**fard-1, Fatty acyl-CoA reductase, Caenorhabditis elegans [Q9TZL9]**

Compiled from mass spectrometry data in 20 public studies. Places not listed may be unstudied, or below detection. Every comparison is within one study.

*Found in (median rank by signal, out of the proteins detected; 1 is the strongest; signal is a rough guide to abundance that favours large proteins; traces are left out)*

• intestine | #230 of 2100 (1 study)
• whole animal | #960 of 5500 (2 studies, 850 to 1100)
• young adult | #1300 of 5200 (2 studies, 860 to 1700)
• whole body | #1300 of 5100 (5 studies, 830 to 2400)
• whole organism | #1500 of 4100 (6 studies, 1300 to 2200)
• adult worm | #1200 of 2100 (1 study)
• larva | #1500 of 3300 (1 study)

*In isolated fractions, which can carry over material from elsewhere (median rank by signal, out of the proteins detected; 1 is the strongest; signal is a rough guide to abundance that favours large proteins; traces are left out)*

• whole animal, insoluble fraction | #710 of 3900 (1 study)
• whole animal, polysomes | #620 of 2900 (1 study)

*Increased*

• whole adult Caenorhabditis elegans worms fed E. coli HT115; tif-1A RNAi vs control RNAi at adult day 12: 2.1× (n=5)

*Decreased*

• single whole adult Caenorhabditis elegans worms; adult day 5 vs adult day 1: 2× (n=11)
• whole L1 larvae of Caenorhabditis elegans (wild type N2); UV-B (60 mJ/cm2, 6 h) vs mock treatment: 4× (n=5)
• whole L1 larvae of Caenorhabditis elegans lin-52(n771) mutants; UV-B (60 mJ/cm2, 6 h) vs mock treatment: 3.5× (n=5)
• insoluble protein aggregates from Caenorhabditis elegans; day 6 vs day 0, wild type: 3.8× (n=3)
• whole adult C. elegans worms; day 5 vs day 1 of adulthood, wild type: 3.3× (n=4)
• whole adult C. elegans worms; day 15 vs day 1 of adulthood, wild type: 2.4× (n=4)
• whole adult Caenorhabditis elegans worms fed E. coli HT115; ncl-1 RNAi vs control RNAi at adult day 2: 1.8× (n=5)
• whole adult Caenorhabditis elegans worms fed E. coli HT115; adult day 12 vs adult day 2, both control RNAi: 3.4× (n=5)
• whole 4-day-old adult Caenorhabditis elegans EG1285 unc-47p::GFP GABAergic reporter worms; 200 µg/mL silica nanoparticles vs water mock control: 1.8× (n=6)

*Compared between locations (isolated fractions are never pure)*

• Caenorhabditis elegans; gonad vs intestine, single-worm tissue: 270× lower (n=6)
• Caenorhabditis elegans; gonad vs intestine, tissue pooled from five worms: 260× lower (n=4)
• Caenorhabditis elegans; gonad vs intestine: quantified only in intestine (n=3)